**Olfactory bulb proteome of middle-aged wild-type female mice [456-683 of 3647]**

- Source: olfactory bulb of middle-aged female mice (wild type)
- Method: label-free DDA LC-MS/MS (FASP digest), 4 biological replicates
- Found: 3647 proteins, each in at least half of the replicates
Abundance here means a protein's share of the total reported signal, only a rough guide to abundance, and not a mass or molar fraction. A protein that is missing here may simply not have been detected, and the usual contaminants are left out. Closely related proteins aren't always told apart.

rank,gene_name,protein,amount (%),found_in
456,Serbp1,SERPINE1 mRNA-binding protein 1,0.034,4/4
457,Mapre3,Microtubule-associated protein RP/EB family member 3,0.034,4/4
458,Fis1,Mitochondrial fission 1 protein,0.034,4/4
459,Slc17a6,Vesicular glutamate transporter 2,0.034,4/4
460,Hnrnpa0,Heterogeneous nuclear ribonucleoprotein A0,0.034,4/4
461,Hepacam,Hepatic and glial cell adhesion molecule,0.034,4/4
462,Rps3a,Small ribosomal subunit protein eS1,0.034,4/4
463,Coro1a,Coronin-1A,0.033,4/4
464,Farp1,"FERM, ARHGEF and pleckstrin domain-containing protein 1",0.033,4/4
465,Fabp5,Fatty acid-binding protein 5,0.033,4/4
466,Myh9,Myosin-9,0.033,4/4
467,Vta1,Vacuolar protein sorting-associated protein VTA1 homolog,0.033,4/4
468,Nherf1,Na(+)/H(+) exchange regulatory cofactor NHE-RF1,0.033,4/4
469,Cacna2d1,Voltage-dependent calcium channel subunit alpha-2/delta-1,0.033,4/4
470,Ndufb1,NADH dehydrogenase [ubiquinone] 1 beta subcomplex subunit 1,0.033,4/4
471,Ca2,Carbonic anhydrase 2,0.033,4/4
472,Pgm1,Phosphoglucomutase-1,0.033,4/4
473,Apoe,Apolipoprotein E,0.033,4/4
474,Scg2,Secretogranin-2,0.032,4/4
475,Ahcy,Adenosylhomocysteinase,0.032,4/4
476,Pgls,6-phosphogluconolactonase,0.032,4/4
477,Chtop,Chromatin target of PRMT1 protein,0.032,4/4
478,Rpl28,Large ribosomal subunit protein eL28,0.032,4/4
479,Pip5k1c,Phosphatidylinositol 4-phosphate 5-kinase type-1 gamma,0.032,4/4
480,Gsk3a,Glycogen synthase kinase-3 alpha,0.032,4/4
481,Pde12,"2',5'-phosphodiesterase 12",0.032,4/4
482,Actn4,Alpha-actinin-4,0.032,4/4
483,Ctnnd2,Catenin delta-2,0.032,4/4
484,Cisd1,CDGSH iron-sulfur domain-containing protein 1,0.032,4/4
485,Akr1a1,Aldo-keto reductase family 1 member A1,0.032,4/4
486,Slc1a3,Excitatory amino acid transporter 1,0.032,4/4
487,Auh,"Methylglutaconyl-CoA hydratase, mitochondrial",0.032,4/4
488,Eef1b,Elongation factor 1-beta,0.032,4/4
489,Sarnp,SAP domain-containing ribonucleoprotein,0.031,4/4
490,Ndufa12,NADH dehydrogenase [ubiquinone] 1 alpha subcomplex subunit 12,0.031,4/4
491,Sec61b,Protein transport protein Sec61 subunit beta,0.031,4/4
492,Trappc10,Trafficking protein particle complex subunit 10,0.031,4/4
493,Rpl14,Large ribosomal subunit protein eL14,0.031,4/4
494,Pcbp3,Poly(rC)-binding protein 3,0.031,4/4
495,Hspa2,Heat shock-related 70 kDa protein 2,0.031,4/4
496,Aldh1l1,Cytosolic 10-formyltetrahydrofolate dehydrogenase,0.031,4/4
497,Septin3,Neuronal-specific septin-3,0.031,4/4
498,Lamb2,Laminin subunit beta-2,0.031,4/4
499,Lin7c,Protein lin-7 homolog C,0.031,4/4
500,Rpl5,Large ribosomal subunit protein uL18,0.031,4/4
501,Purb,Transcriptional regulator protein Pur-beta,0.03,4/4
502,Acot7,Cytosolic acyl coenzyme A thioester hydrolase,0.03,4/4
503,Esd,S-formylglutathione hydrolase,0.03,4/4
504,Rpl27a,Large ribosomal subunit protein uL15,0.03,4/4
505,Ubxn6,UBX domain-containing protein 6,0.03,4/4
506,Etfb,Electron transfer flavoprotein subunit beta,0.03,4/4
507,Syne2,Nesprin-2,0.03,4/4
508,Atp6v1f,V-type proton ATPase subunit F,0.03,4/4
509,Gsk3b,Glycogen synthase kinase-3 beta,0.03,4/4
510,Rab3c,Ras-related protein Rab-3C,0.03,4/4
511,Ddah2,Putative hydrolase DDAH2,0.03,4/4
512,Rps5,Small ribosomal subunit protein uS7,0.03,4/4
513,Oxr1,Oxidation resistance protein 1,0.03,4/4
514,Tomm70,Mitochondrial import receptor subunit TOM70,0.03,4/4
515,Endod1,Endonuclease domain-containing 1 protein,0.03,4/4
516,Hnrnpul2,Heterogeneous nuclear ribonucleoprotein U-like protein 2,0.03,4/4
517,Ptms,Parathymosin,0.03,4/4
518,Sdhb,"Succinate dehydrogenase [ubiquinone] iron-sulfur subunit, mitochondrial",0.03,4/4
519,Btf3l4,Transcription factor BTF3 homolog 4,0.03,4/4
520,Atic,Bifunctional purine biosynthesis protein ATIC,0.029,4/4
521,Mtch2,Mitochondrial carrier homolog 2,0.029,4/4
522,Hras,GTPase HRas,0.029,4/4
523,Ndufb4,NADH dehydrogenase [ubiquinone] 1 beta subcomplex subunit 4,0.029,4/4
524,Add3,Gamma-adducin,0.029,4/4
525,Dnm1,Dynamin-1,0.029,4/4
526,Gja1,Gap junction alpha-1 protein,0.029,4/4
527,Gpm6b,Neuronal membrane glycoprotein M6-b,0.029,4/4
528,Abi2,Abl interactor 2,0.029,4/4
529,Actr2,Actin-related protein 2,0.029,4/4
530,Rpl17,Large ribosomal subunit protein uL22,0.029,4/4
531,Ndufb7,NADH dehydrogenase [ubiquinone] 1 beta subcomplex subunit 7,0.029,4/4
532,Huwe1,E3 ubiquitin-protein ligase HUWE1,0.028,4/4
533,Rps21,Small ribosomal subunit protein eS21,0.028,4/4
534,Twf1,Twinfilin-1,0.028,4/4
535,Ube2m,NEDD8-conjugating enzyme Ubc12,0.028,4/4
536,Ivd,"Isovaleryl-CoA dehydrogenase, mitochondrial",0.028,4/4
537,Srrm2,Serine/arginine repetitive matrix protein 2,0.028,4/4
538,Capzb,F-actin-capping protein subunit beta,0.028,4/4
539,Rpl10/Rpl10l,Large ribosomal subunit protein uL16,0.028,4/4
540,Pgp,Glycerol-3-phosphate phosphatase,0.028,4/4
541,Rbm14,RNA-binding protein 14,0.028,4/4
542,Sgta,Small glutamine-rich tetratricopeptide repeat-containing protein alpha,0.027,4/4
543,H2az2/H2az1,Histone H2A.V,0.027,4/4
544,Septin2,Septin-2,0.027,4/4
545,Opa1,"Dynamin-like GTPase OPA1, mitochondrial",0.027,4/4
546,Anp32a,Acidic leucine-rich nuclear phosphoprotein 32 family member A,0.027,4/4
547,Lap3,Cytosol aminopeptidase,0.027,4/4
548,Etfa,"Electron transfer flavoprotein subunit alpha, mitochondrial",0.027,4/4
549,Vapb,Vesicle-associated membrane protein-associated protein B,0.027,4/4
550,Rpl19,Large ribosomal subunit protein eL19,0.027,4/4
551,Srsf3,Serine/arginine-rich splicing factor 3,0.027,4/4
552,Eif4ebp2,Eukaryotic translation initiation factor 4E-binding protein 2,0.027,4/4
553,Gnai2,Guanine nucleotide-binding protein G(i) subunit alpha-2,0.027,4/4
554,Gstm1,Glutathione S-transferase Mu 1,0.027,4/4
555,Gucy1a2,Guanylate cyclase soluble subunit alpha-2,0.027,4/4
556,Nsfl1c,NSFL1 cofactor p47,0.027,4/4
557,Ndufs8,"NADH dehydrogenase [ubiquinone] iron-sulfur protein 8, mitochondrial",0.027,4/4
558,Slc25a22,Mitochondrial glutamate carrier 1,0.027,4/4
559,Hadha,"Trifunctional enzyme subunit alpha, mitochondrial",0.026,4/4
560,Sgip1,SH3-containing GRB2-like protein 3-interacting protein 1,0.026,4/4
561,Mapre1,Microtubule-associated protein RP/EB family member 1,0.026,4/4
562,Ntm,Neurotrimin,0.026,4/4
563,Syt1,Synaptotagmin-1,0.026,4/4
564,Eef1g,Elongation factor 1-gamma,0.026,4/4
565,Eif4h,Eukaryotic translation initiation factor 4H,0.026,4/4
566,Gnl1,Guanine nucleotide-binding protein-like 1,0.026,4/4
567,Aars1,"Alanine--tRNA ligase, cytoplasmic",0.026,4/4
568,Septin11,Septin-11,0.026,4/4
569,Dtna,Dystrobrevin alpha,0.026,4/4
570,Crip2,Cysteine-rich protein 2,0.026,4/4
571,Rpl23,Large ribosomal subunit protein uL14,0.026,4/4
572,Map1lc3b,Microtubule-associated protein 1 light chain 3 beta,0.026,4/4
573,Cmpk1,UMP-CMP kinase,0.026,4/4
574,Klc2,Kinesin light chain 2,0.026,4/4
575,Baz1b,Tyrosine-protein kinase BAZ1B,0.026,3/4
576,Micos10,MICOS complex subunit Mic10,0.026,4/4
577,Ranbp1,Ran-specific GTPase-activating protein,0.026,4/4
578,Pitpna,Phosphatidylinositol transfer protein alpha isoform,0.025,4/4
579,Plcb1,"1-phosphatidylinositol 4,5-bisphosphate phosphodiesterase beta-1",0.025,4/4
580,Sv2b,Synaptic vesicle glycoprotein 2B,0.025,4/4
581,Ppp1r7,Protein phosphatase 1 regulatory subunit 7,0.025,4/4
582,Pdcd6ip,Programmed cell death 6-interacting protein,0.025,4/4
583,Acaa2,"3-ketoacyl-CoA thiolase, mitochondrial",0.025,4/4
584,Psma2,Proteasome subunit alpha type-2,0.025,4/4
585,Wdr7,WD repeat-containing protein 7,0.025,4/4
586,Gng2,Guanine nucleotide-binding protein G(I)/G(S)/G(O) subunit gamma-2,0.025,4/4
587,Bcas1,Breast carcinoma-amplified sequence 1 homolog,0.025,4/4
588,Glrx,Glutaredoxin-1,0.025,4/4
589,Eci1,"Enoyl-CoA delta isomerase 1, mitochondrial",0.025,4/4
590,Palmd,Palmdelphin,0.025,4/4
591,Aifm1,"Apoptosis-inducing factor 1, mitochondrial",0.025,4/4
592,Snx12,Sorting nexin-12,0.025,4/4
593,Ndrg1,Protein NDRG1,0.025,4/4
594,Them4,Acyl-coenzyme A thioesterase THEM4,0.025,4/4
595,Rps17,Small ribosomal subunit protein eS17,0.024,4/4
596,Atp5f1c,"ATP synthase F(1) complex subunit gamma, mitochondrial",0.024,4/4
597,Slc8a1,Sodium/calcium exchanger 1,0.024,4/4
598,Rpl24,Large ribosomal subunit protein eL24,0.024,4/4
599,Glo1,Lactoylglutathione lyase,0.024,4/4
600,Kcnj10,ATP-sensitive inward rectifier potassium channel 10,0.024,4/4
601,Adk,Adenosine kinase,0.024,4/4
602,Prdx3,"Thioredoxin-dependent peroxide reductase, mitochondrial",0.024,4/4
603,Wipf3,WAS/WASL-interacting protein family member 3,0.024,4/4
604,Ensa,Alpha-endosulfine,0.024,4/4
605,Rps29,Small ribosomal subunit protein uS14,0.024,4/4
606,Aldh4a1,"Delta-1-pyrroline-5-carboxylate dehydrogenase, mitochondrial",0.024,4/4
607,Basp1,Brain acid soluble protein 1,0.024,4/4
608,Cox5b,"Cytochrome c oxidase subunit 5B, mitochondrial",0.024,4/4
609,Atp5if1,"ATPase inhibitor, mitochondrial",0.024,4/4
610,Sec23a,Protein transport protein Sec23A,0.024,4/4
611,Otub1,Ubiquitin thioesterase OTUB1,0.024,4/4
612,Phpt1,14 kDa phosphohistidine phosphatase,0.024,4/4
613,Opcml,Opioid binding protein/cell adhesion molecule-like,0.024,4/4
614,Dync1li1,Cytoplasmic dynein 1 light intermediate chain 1,0.024,4/4
615,Psma5,Proteasome subunit alpha type-5,0.024,4/4
616,Map1s,Microtubule-associated protein 1S,0.024,4/4
617,Psd3,Pleckstrin and Sec7 domain containing 3,0.023,4/4
618,Acsbg1,Long-chain-fatty-acid--CoA ligase ACSBG1,0.023,4/4
619,Pde4a,"3',5'-cyclic-AMP phosphodiesterase 4A",0.023,4/4
620,Rab7a,Ras-related protein Rab-7a,0.023,4/4
621,Stxbp6,Syntaxin-binding protein 6,0.023,4/4
622,Hspb1,Heat shock protein beta-1,0.023,4/4
623,Cndp2,Cytosolic non-specific dipeptidase,0.023,4/4
624,Nckap1,Nck-associated protein 1,0.023,4/4
625,Chmp4b,Charged multivesicular body protein 4b,0.023,4/4
626,Pdap1,28 kDa heat- and acid-stable phosphoprotein,0.023,4/4
627,Lsamp,Limbic system-associated membrane protein,0.023,4/4
628,Canx,Calnexin,0.023,4/4
629,Macroh2a2,Core histone macro-H2A.2,0.023,4/4
630,Alyref/Alyref2,THO complex subunit 4,0.023,4/4
631,Clic4,Chloride intracellular channel protein 4,0.023,4/4
632,Th,Tyrosine 3-monooxygenase,0.023,4/4
633,Ganab,Neutral alpha-glucosidase AB,0.023,4/4
634,Rab5b,Ras-related protein Rab-5B,0.023,4/4
635,Actr3,Actin-related protein 3,0.023,4/4
636,Ssb,Lupus La protein homolog,0.023,4/4
637,Nebl,LIM zinc-binding domain-containing Nebulette,0.023,4/4
638,Ftl1,Ferritin light chain 1,0.023,4/4
639,Hnrnpab,Heterogeneous nuclear ribonucleoprotein A/B,0.023,4/4
640,Rhog,Rho-related GTP-binding protein RhoG,0.022,4/4
641,Gnaq,Guanine nucleotide-binding protein G(q) subunit alpha,0.022,4/4
642,Nrcam,Neuronal cell adhesion molecule,0.022,4/4
643,Syp,Synaptophysin,0.022,4/4
644,Ndufs7,"NADH dehydrogenase [ubiquinone] iron-sulfur protein 7, mitochondrial",0.022,4/4
645,Mapre2,Microtubule-associated protein RP/EB family member 2,0.022,4/4
646,Calr,Calreticulin,0.022,4/4
647,Psmd2,26S proteasome non-ATPase regulatory subunit 2,0.022,4/4
648,Napa,Alpha-soluble NSF attachment protein,0.022,4/4
649,Gmfb,Glia maturation factor beta,0.022,4/4
650,Pcp4,Calmodulin regulator protein PCP4,0.022,4/4
651,Slc6a1,Sodium- and chloride-dependent GABA transporter 1,0.022,4/4
652,Fkbp4,Peptidyl-prolyl cis-trans isomerase FKBP4,0.022,4/4
653,Eif4a2,Eukaryotic initiation factor 4A-II,0.022,4/4
654,Fam131b,Protein FAM131B,0.022,4/4
655,Septin6,Septin-6,0.022,4/4
656,Ptprz1,Receptor-type tyrosine-protein phosphatase zeta,0.022,4/4
657,Kif2a,Kinesin-like protein KIF2A,0.022,4/4
658,Wars1,"Tryptophan--tRNA ligase, cytoplasmic",0.022,4/4
659,Pcca,"Propionyl-CoA carboxylase alpha chain, mitochondrial",0.022,4/4
660,Git1,ARF GTPase-activating protein GIT1,0.022,4/4
661,Ctsd,Cathepsin D,0.021,4/4
662,Mif,Macrophage migration inhibitory factor,0.021,4/4
663,Pfas,Phosphoribosylformylglycinamidine synthase,0.021,4/4
664,Pak1,Serine/threonine-protein kinase PAK 1,0.021,4/4
665,Pura,Transcriptional activator protein Pur-alpha,0.021,4/4
666,Tst,Thiosulfate sulfurtransferase,0.021,4/4
667,Rpl18a,Large ribosomal subunit protein eL20,0.021,4/4
668,Ap3d1,AP-3 complex subunit delta-1,0.021,4/4
669,Ptges3,Prostaglandin E synthase 3,0.021,4/4
670,Rhoa,Transforming protein RhoA,0.021,4/4
671,Tnr,Tenascin-R,0.021,4/4
672,Ndufb2,"NADH dehydrogenase [ubiquinone] 1 beta subcomplex subunit 2, mitochondrial",0.021,4/4
673,Rps20,Small ribosomal subunit protein uS10,0.021,4/4
674,Cplx2,Complexin-2,0.021,4/4
675,Praf2,PRA1 family protein 2,0.021,4/4
676,Nucks1,Nuclear ubiquitous casein and cyclin-dependent kinase substrate 1,0.021,4/4
677,Ndrg4,Protein NDRG4,0.02,4/4
678,Bdh1,"D-beta-hydroxybutyrate dehydrogenase, mitochondrial",0.02,4/4
679,Acsm4,"Acyl-coenzyme A synthetase ACSM4, mitochondrial",0.02,4/4
680,Ppp1r2,Protein phosphatase inhibitor 2,0.02,4/4
681,Rapgef2,Rap guanine nucleotide exchange factor 2,0.02,4/4
682,Mprip,Myosin phosphatase Rho-interacting protein,0.02,4/4
683,Tf,Serotransferrin,0.02,3/4